LOC107893403 – 40S ribosomal protein S14-3, Gossypium hirsutum [A0A1U8IDM8]

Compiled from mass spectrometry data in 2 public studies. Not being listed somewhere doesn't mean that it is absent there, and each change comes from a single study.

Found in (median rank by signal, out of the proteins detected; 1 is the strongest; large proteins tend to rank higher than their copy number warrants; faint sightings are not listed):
* pollen, tetrad stage	#420 of 4400 (1 study)
* pollen	#220 of 810 (1 study)
* pollen, uninucleate microspore stage	#890 of 4400 (1 study)
* leaf	#730 of 3000 (1 study)
* anther	#960 of 3100 (1 study)
* pollen, binucleate microspore stage	#1300 of 4500 (1 study)
* mature pollen	#1300 of 4400 (1 study)